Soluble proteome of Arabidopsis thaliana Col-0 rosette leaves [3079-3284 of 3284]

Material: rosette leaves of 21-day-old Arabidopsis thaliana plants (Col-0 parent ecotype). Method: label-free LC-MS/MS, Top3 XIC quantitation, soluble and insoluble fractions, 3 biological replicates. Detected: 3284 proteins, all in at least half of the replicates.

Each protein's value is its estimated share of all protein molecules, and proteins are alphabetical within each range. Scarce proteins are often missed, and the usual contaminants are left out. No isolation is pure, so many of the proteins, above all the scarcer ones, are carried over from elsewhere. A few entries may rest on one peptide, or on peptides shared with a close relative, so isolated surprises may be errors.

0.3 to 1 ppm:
AAE13, Malonate--CoA ligase; known location: cytoplasm and nucleus
AAO3, Abscisic-aldehyde oxidase; known location: cytoplasm
ABCG7, ABC transporter G family member 7; known location: membrane
ACD6, Protein ACCELERATED CELL DEATH 6; known location: cell membrane and endoplasmic reticulum
ADK, Adenylate kinase 1, chloroplastic; known location: plastid and chloroplast
ADT3, Arogenate dehydratase 3, chloroplastic; known location: plastid and chloroplast
AIG2C, Protein AIG2 C
AIG2LC, AIG2-like protein C
AIR3, Subtilisin-like protease SBT5.3; known location: secreted and cell wall
AL4, PHD finger protein ALFIN-LIKE 4; known location: nucleus
AP5M, AP-5 complex subunit mu; known location: cytoplasmic vesicle membrane
APY1, Apyrase 1; known location: Golgi and membrane
ARD4, Acireductone dioxygenase 4; known location: cytoplasm and nucleus
ARF3, ADP-ribosylation factor 3; known location: Golgi
ASHR2, Histone-lysine N-methyltransferase ASHR2; known location: nucleus and chromosome
At1g28660, GDSL esterase/lipase At1g28660; known location: secreted
At1g33811, GDSL esterase/lipase At1g33811; known location: secreted
At1g66250, Glucan endo-1,3-beta-glucosidase 2; known location: cell membrane
At1g66530, Arginine--tRNA ligase, cytoplasmic; known location: cytoplasm and cytosol
At1g76050, RNA pseudouridine synthase 2, chloroplastic; known location: plastid and chloroplast
At2g01630, Glucan endo-1,3-beta-glucosidase 3; known location: cell membrane
At2g33840, Tyrosine--tRNA ligase 1, cytoplasmic; known location: cytoplasm and cytosol
At2g34300, Probable methyltransferase PMT25; known location: Golgi
At2g35920, DExH-box ATP-dependent RNA helicase DExH1
At2g39795, Uncharacterized protein At2g39795, mitochondrial; known location: mitochondrion
At3g15260, Probable protein phosphatase 2C 39
At3g21360, Clavaminate synthase-like protein At3g21360
At3g26560, Probable pre-mRNA-splicing factor ATP-dependent RNA helicase DEAH5; known location: nucleus
At3g51250, Senescence/dehydration-associated protein At3g51250
At4g14600, Bet1-like protein At4g14600; known location: Golgi and endoplasmic reticulum
At4g26870, Aspartate--tRNA ligase 1, cytoplasmic; known location: cytoplasm and cytosol
At4g28100, Uncharacterized GPI-anchored protein At4g28100; known location: cell membrane
At4g32285, Probable clathrin assembly protein At4g32285; known location: membrane and clathrin-coated pit
At5g02560, Probable histone H2A.4; known location: nucleus and chromosome
At5g05200, Uncharacterized aarF domain-containing protein kinase At5g05200, chloroplastic; known location: plastid and chloroplast
At5g12190, Splicing factor 3B subunit 6-like protein; known location: nucleus
At5g15980, Small ribosomal subunit protein mS81 (rPPR8); known location: mitochondrion
At5g19150, ATP-dependent (S)-NAD(P)H-hydrate dehydratase; known location: plastid and chloroplast
At5g45160, Protein ROOT HAIR DEFECTIVE 3 homolog 2; known location: endoplasmic reticulum
At5g45510, Probable disease resistance protein At5g45510
At5g51830, Probable fructokinase-7
BG3, Probable glucan endo-1,3-beta-glucosidase BG3; known location: endoplasmic reticulum and secreted
BRIX1-1, Ribosome biogenesis protein BRX1 homolog 1; known location: nucleus and nucleolus
BSK3, Serine/threonine-protein kinase BSK3; known location: cell membrane
BSL2, Serine/threonine-protein phosphatase BSL2; known location: cytoplasm and cell membrane
CAM1, Calmodulin-1; known location: cytoplasm and cell membrane
CAR8, Protein C2-DOMAIN ABA-RELATED 8; known location: cell membrane and nucleus
CBP60B, Calmodulin-binding protein 60 B; known location: nucleus
CBSDUF6, DUF21 domain-containing protein At4g33700; known location: membrane
CCR4-3, Carbon catabolite repressor protein 4 homolog 3; known location: nucleus and cytoplasm
CDKC-2, Cyclin-dependent kinase C-2
CPK9, Calcium-dependent protein kinase 9; known location: cell membrane
CRRSP55, Cysteine-rich repeat secretory protein 55; known location: secreted
CSU2, Protein COP1 SUPPRESSOR 2; known location: nucleus
CYP71B11, Cytochrome P450 71B11; known location: membrane
CYP71B28, Cytochrome P450 71B28; known location: membrane
CYP71B6, Cytochrome P450 71B6; known location: membrane
CYP89A2, Cytochrome P450 89A2; known location: membrane
DGAT2, Diacylglycerol O-acyltransferase 2; known location: endoplasmic reticulum and lipid droplet
DHDPS2, 4-hydroxy-tetrahydrodipicolinate synthase 2, chloroplastic; known location: plastid and chloroplast
DTX44, Protein DETOXIFICATION 44, chloroplastic; known location: plastid and chloroplast
ECA3, Calcium-transporting ATPase 3, endoplasmic reticulum-type; known location: Golgi and endosome membrane
ERD6, Sugar transporter ERD6; known location: membrane
FCLY, Farnesylcysteine lyase; known location: lysosome
FD1, Ferredoxin-1, chloroplastic; known location: plastid and chloroplast
FPGS1, Folylpolyglutamate synthase; known location: plastid and chloroplast
G6PD2, Glucose-6-phosphate 1-dehydrogenase 2, chloroplastic; known location: plastid and chloroplast
GDPD5, Glycerophosphodiester phosphodiesterase GDPD5; known location: secreted and cell wall
GNAT8, GCN5-related N-acetyltransferase 8; known location: cytoplasm and nucleus
GOS12, Golgi SNAP receptor complex member 1-2; known location: Golgi and endoplasmic reticulum
GRH1, GRR1-like protein 1; known location: nucleus
GT-2, Trihelix transcription factor GT-2; known location: nucleus
HAG2, Histone acetyltransferase type B catalytic subunit; known location: nucleus and cytoplasm
HDA19, Histone deacetylase 19; known location: nucleus
HMG1, 3-hydroxy-3-methylglutaryl-coenzyme A reductase 1; known location: endoplasmic reticulum
HSL1, Receptor-like protein kinase HSL1; known location: cell membrane
ICR3, Interactor of constitutive active ROPs 3
IMPA9, Importin subunit alpha-9; known location: nucleus
IPT9, tRNA dimethylallyltransferase 9; known location: cytoplasm
KIN12E, Kinesin-like protein KIN-12E
KIN14M, Kinesin-like protein KIN-14M; known location: cytoplasm and cytoskeleton
LARP1B, La-related protein 1B; known location: cytoplasm
LIP5, Protein HOMOLOG OF MAMMALIAN LYST-INTERACTING PROTEIN 5; known location: cytoplasm and endosome membrane
LPP3, Putative lipid phosphate phosphatase 3, chloroplastic; known location: plastid and chloroplast
LUP1, Lupeol synthase 1
MAMYB, Transcription factor MAMYB; known location: endoplasmic reticulum and nucleus
MCM4, DNA replication licensing factor MCM4; known location: nucleus
Mge1, GrpE protein homolog 1, mitochondrial; known location: mitochondrion
MKK4, Mitogen-activated protein kinase kinase 4; known location: cytoplasm and nucleus
MLO2, MLO-like protein 2; known location: membrane
MOS1, Protein MODIFIER OF SNC1 1
MOT2, Molybdate transporter 2; known location: vacuole
MTERF8, Transcription termination factor MTERF8, chloroplastic; known location: plastid and chloroplast
NAR1, Protein NAR1; known location: nucleus and cytoplasm
NAT6, Nucleobase-ascorbate transporter 6; known location: membrane
NIC1, Nicotinamidase 1
NPF8.3, Protein NRT1/ PTR FAMILY 8.3; known location: vacuole
NTMC2T6.1, C2 domain-containing protein At1g53590; known location: membrane
PAP10, Probable plastid-lipid-associated protein 10, chloroplastic; known location: plastid and chloroplast
PCMP-H66, Pentatricopeptide repeat-containing protein At2g15690, mitochondrial; known location: mitochondrion
PEX22, Peroxisome biogenesis protein 22; known location: peroxisome
PHT4;4, Ascorbate transporter, chloroplastic; known location: plastid and chloroplast
PIRL9, Plant intracellular Ras-group-related LRR protein 9
PLC1, Phosphoinositide phospholipase C 1; known location: cell membrane
PME34, Probable pectinesterase/pectinesterase inhibitor 34; known location: membrane
PP2A1, Serine/threonine-protein phosphatase PP2A-1 catalytic subunit; known location: cytoplasm
PSB27-2, Photosystem II D1 precursor processing protein PSB27-H2, chloroplastic; known location: plastid and chloroplast
PSBP2, Putative oxygen-evolving enhancer protein 2-2
PTST, Protein PTST homolog 3, chloroplastic; known location: plastid and chloroplast
PUB13, U-box domain-containing protein 13; known location: nucleus and cytoplasm
PUX2, Plant UBX domain-containing protein 2; known location: membrane
RABG3C, Ras-related protein RABG3c; known location: cell membrane
RAP74, Transcription initiation factor IIF subunit alpha; known location: nucleus
REP, Rab escort protein 1; known location: cytoplasm
RGTA1, Geranylgeranyl transferase type-2 subunit alpha 1
RH21, DEAD-box ATP-dependent RNA helicase 21; known location: cytoplasm and nucleus
RH24, DEAD-box ATP-dependent RNA helicase 24
RH28, DEAD-box ATP-dependent RNA helicase 28
RH51, DEAD-box ATP-dependent RNA helicase 51
RPL35D, Large ribosomal subunit protein uL29w
RPL36AA, Large ribosomal subunit protein eL42z/eL42y
RPP13L2, Putative disease resistance RPP13-like protein 2
RPS15AE, Small ribosomal subunit protein uS8my; known location: mitochondrion
SEC13B, Protein transport protein SEC13 homolog B; known location: Golgi and endoplasmic reticulum
SEOA, Protein SIEVE ELEMENT OCCLUSION A
SEU, Transcriptional corepressor SEUSS; known location: nucleus and nucleoplasm
SMG7, Nonsense-mediated mRNA decay factor SMG7; known location: cytoplasm and p-body
SPR1, Protein SPIRAL1; known location: cytoplasm and cytoskeleton
SR45, Serine/arginine-rich splicing factor SR45; known location: nucleus and nucleoplasm
SSL9, Protein STRICTOSIDINE SYNTHASE-LIKE 9; known location: vacuole
SVR1, Putative ribosomal large subunit pseudouridine synthase SVR1, chloroplastic; known location: plastid and chloroplast
SYD, Chromatin structure-remodeling complex protein SYD; known location: cytoplasm and nucleus
SYP43, Syntaxin-43; known location: Golgi
SYT5, Synaptotagmin-5; known location: membrane
TERC, Thylakoid membrane protein TERC, chloroplastic; known location: plastid and chloroplast
THIM, Hydroxyethylthiazole kinase
TIF4A-3, Eukaryotic initiation factor 4A-3; known location: cytoplasm
TIM14-1, Mitochondrial import inner membrane translocase subunit TIM14-1; known location: mitochondrion
TMK1, Receptor protein kinase TMK1; known location: cell membrane
TOL2, TOM1-like protein 2; known location: cytoplasm and membrane
TOM20-4, Mitochondrial import receptor subunit TOM20-4; known location: mitochondrion
TOM2B, Tobamovirus multiplication protein 2B
TOM6, Mitochondrial import receptor subunit TOM6 homolog; known location: mitochondrion
TPR2, Topless-related protein 2; known location: nucleus
TRM9, tRNA (carboxymethyluridine(34)-5-O)-methyltransferase
TRS120, Trafficking protein particle complex II-specific subunit 120 homolog; known location: Golgi and early endosome
TRZ4, tRNAse Z TRZ4, mitochondrial; known location: mitochondrion
UBA2A, UBP1-associated protein 2A; known location: nucleus
UBC23, Probable ubiquitin-conjugating enzyme E2 23
UBL5, Ubiquitin-like protein 5; known location: cytoplasm
UGT75C1, UDP-glycosyltransferase 75C1
UPF3, Regulator of nonsense transcripts UPF3; known location: nucleus and nucleolus
VIP6, Protein CTR9 homolog; known location: nucleus
VPS37-2, Vacuolar protein-sorting-associated protein 37 homolog 2; known location: endosome
XCT, Protein XAP5 CIRCADIAN TIMEKEEPER; known location: nucleus
XRN4, 5'-3' exoribonuclease 4; known location: cytoplasm

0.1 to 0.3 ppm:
AGD14, Probable ADP-ribosylation factor GTPase-activating protein AGD14
AL7, PHD finger protein ALFIN-LIKE 7; known location: nucleus
APE1L, DNA-(apurinic or apyrimidinic site) endonuclease; known location: nucleus and nucleolus
At2g22425, Signal peptidase complex subunit 1; known location: endoplasmic reticulum
At2g34810, Berberine bridge enzyme-like 16; known location: secreted and cell wall
At4g07390, Mannose-P-dolichol utilization defect 1 protein homolog 2; known location: membrane
At5g06770, Zinc finger CCCH domain-containing protein 52
At5g35735, Cytochrome b561 and DOMON domain-containing protein At5g35735; known location: membrane
BETAC-AD, Beta-adaptin-like protein C; known location: Golgi and cytoplasmic vesicle
BI-1, Bax inhibitor 1; known location: endoplasmic reticulum
BZIP49, bZIP transcription factor 49; known location: endoplasmic reticulum and nucleus
CRR3, Probable NAD(P)H dehydrogenase subunit CRR3, chloroplastic; known location: plastid and chloroplast
DDB1B, DNA damage-binding protein 1b; known location: nucleus
EREL1, PX domain-containing protein EREL1; known location: cytoplasm and cytosol
FPGS3, Folylpolyglutamate synthase; known location: cytoplasm
FTSH9, ATP-dependent zinc metalloprotease FTSH 9, chloroplastic; known location: plastid and chloroplast
GPA1, Guanine nucleotide-binding protein alpha-1 subunit; known location: cell membrane
HGO, Homogentisate 1,2-dioxygenase
LHT1, Lysine histidine transporter 1; known location: cell membrane
LOX6, Lipoxygenase 6, chloroplastic; known location: plastid and chloroplast
MED23, Mediator of RNA polymerase II transcription subunit 23; known location: nucleus
MYC2, Transcription factor MYC2; known location: nucleus
NPY5, Phototropic-responsive NPH3 family protein NPY5; known location: cell membrane and cytoplasm
NUP205, Nuclear pore complex protein NUP205; known location: nucleus and nuclear pore complex
OFUT36, O-fucosyltransferase 36; known location: membrane
OPT3, Oligopeptide transporter 3; known location: membrane
PAM68, Protein PAM68, chloroplastic; known location: plastid and chloroplast
PSAD2, Photosystem I reaction center subunit II-2, chloroplastic; known location: plastid and chloroplast
RABA1D, Ras-related protein RABA1d; known location: early endosome membrane and Golgi
RD22, BURP domain protein RD22
RPL35B, Large ribosomal subunit protein uL29y
TFIIS, Transcription elongation factor TFIIS; known location: nucleus
TOL4, TOM1-like protein 4; known location: cytoplasm and membrane
UGT71B7, UDP-glycosyltransferase 71B7
XDH2, Xanthine dehydrogenase 2
ZHD8, Zinc-finger homeodomain protein 8; known location: nucleus

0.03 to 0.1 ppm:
ATE1, Arginyl-tRNA--protein transferase 1
BAG1, BAG family molecular chaperone regulator 8, chloroplastic; known location: plastid and chloroplast
CPK1, Calcium-dependent protein kinase 1; known location: peroxisome
GLB3, Two-on-two hemoglobin-3
RBP47B, Polyadenylate-binding protein RBP47B; known location: nucleus and cytoplasmic granule
RPS7, Small ribosomal subunit protein uS7m; known location: mitochondrion
RRP44A, Exosome complex exonuclease RRP44 homolog A; known location: nucleus

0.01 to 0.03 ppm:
At1g07790, Histone H2B.1; known location: nucleus and chromosome
At5g22880, Histone H2B.10; known location: nucleus and chromosome
HMGB3, High mobility group B protein 3; known location: nucleus and cytoplasm
KUA1, Transcription factor KUA1; known location: nucleus

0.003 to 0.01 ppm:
At2g45070, Protein transport protein Sec61 subunit beta; known location: endoplasmic reticulum
H2B, Histone H2B.6; known location: nucleus and chromosome
RPL40A, Ubiquitin-ribosomal protein eL40z fusion protein; known location: cytoplasm and nucleus